## UBXN1 UBX domain protein 1, Equus caballus [F6S4B7]

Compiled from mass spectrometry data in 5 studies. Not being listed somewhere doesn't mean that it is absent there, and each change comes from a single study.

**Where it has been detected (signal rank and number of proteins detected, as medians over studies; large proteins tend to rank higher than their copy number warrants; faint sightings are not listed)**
* left ventricle  rank 1400 of 3600 (2 studies, 1100 to 1800)
* left atrium  rank 1400 of 3100 (3 studies, 1000 to 1900)
* superficial digital flexor tendon  rank 1700 of 4600 (1 study)
* right atrium  rank 1600 of 3900 (2 studies, 1200 to 2100)
* right ventricle  rank 1900 of 4600 (1 study)
* deep digital flexor tendon  rank 1800 of 3900 (1 study)
* common digital extensor tendon  rank 1900 of 3800 (1 study)
* myofibroblasts  rank 2200 of 3200 (1 study)